PC P-36:4

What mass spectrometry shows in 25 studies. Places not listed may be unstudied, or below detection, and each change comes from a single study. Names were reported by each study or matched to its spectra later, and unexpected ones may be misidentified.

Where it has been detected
• blood plasma (Homo sapiens)  5 studies
• blood serum (Homo sapiens)  4 studies
• blood plasma (Mus musculus)  2 studies
• sciatic nerve (Mus musculus)  2 studies
• blood plasma (Canis lupus familiaris)  1 study
• MDA-MB-468 cells (Homo sapiens)  1 study
• SKOV3IP1 cells (Homo sapiens)  1 study
• Huh-7 Lok cells (Homo sapiens)  1 study
• subcutaneous adipose tissue (Homo sapiens)  1 study
• pancreatic cyst fluid (Homo sapiens)  1 study
• umbilical cord blood plasma (Homo sapiens)  1 study
• cord blood plasma (Homo sapiens)  1 study
• feces (Homo sapiens)  1 study
• thyroid (Homo sapiens)  1 study
• whole animal (Metacarcinus magister)  1 study
• embryonic fibroblasts (Mus musculus)  1 study
• embryonic stem cells (Mus musculus)  1 study
• induced pluripotent stem cells (Mus musculus)  1 study
• kidney (Mus musculus)  1 study
• retina (Mus musculus)  1 study
• ear skin (Mus musculus)  1 study
• blood plasma (Rattus norvegicus)  1 study
• colon (Rattus norvegicus)  1 study
• intestinal neoplasm (Rattus norvegicus)  1 study

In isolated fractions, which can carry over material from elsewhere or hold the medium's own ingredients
• frontal cortex, extracellular vesicles (Homo sapiens)  1 study

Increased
• 370 µM homocysteine for 8 h vs 100 µM methionine at 0 h [human MDA-MB-468 breast cancer cells]: 1.6x (n=3)

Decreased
• tetracosactide (25 weeks) vs before treatment [blood plasma of fasted adult Beagle dogs in the tetracosactide study]: 2.4x (n=6)

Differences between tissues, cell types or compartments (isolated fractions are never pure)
• embryonic stem cells vs embryonic fibroblasts [Mus musculus]: 9.4x higher (n=6)
• induced pluripotent stem cells vs embryonic fibroblasts [Mus musculus]: 6.5x higher (n=6)